Title: PRMT1 – Protein arginine methyltransferase 1, Canis lupus

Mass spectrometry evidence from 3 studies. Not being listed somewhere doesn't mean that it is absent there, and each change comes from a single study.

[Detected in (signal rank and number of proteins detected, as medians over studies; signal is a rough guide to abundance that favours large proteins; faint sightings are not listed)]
  endothelial colony-forming cells  rank 240 of 7200 (1 study)
  SI-6 cells (Canis lupus familiaris with Influenza A virus)  rank 800 of 1300 (1 study)
  MDCK cells (Canis lupus familiaris with Influenza A virus)  rank 860 of 1300 (1 study)

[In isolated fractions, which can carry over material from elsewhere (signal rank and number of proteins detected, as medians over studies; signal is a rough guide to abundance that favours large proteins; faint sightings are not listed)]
  dog uterine stromal cells, extracellular vesicles  rank 290 of 2200 (1 study)